## eda (2-dehydro-3-deoxy-phosphogluconate aldolase) in Zymomonas mobilis

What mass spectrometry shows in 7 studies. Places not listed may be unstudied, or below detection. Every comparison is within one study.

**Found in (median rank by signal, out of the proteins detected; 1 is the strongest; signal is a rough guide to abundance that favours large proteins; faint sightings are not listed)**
- cultured cells | no. 42 of 1500 (7 studies, 18 to 63)

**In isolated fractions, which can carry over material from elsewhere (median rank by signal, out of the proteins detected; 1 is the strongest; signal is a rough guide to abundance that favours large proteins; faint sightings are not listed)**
- cultured cells, culture medium | no. 40 of 1200 (1 study)

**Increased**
- Zymomonas mobilis ZM4 cultures grown anaerobically | 25% hydrolysate vs minimal medium | 1.7× (n=3)
- Zymomonas mobilis ZM4 cultures grown anaerobically | 50% hydrolysate vs minimal medium | 2.3× (n=3)
- Zymomonas mobilis ZM4 cultures grown anaerobically | 100% hydrolysate vs minimal medium | 2.6× (n=3)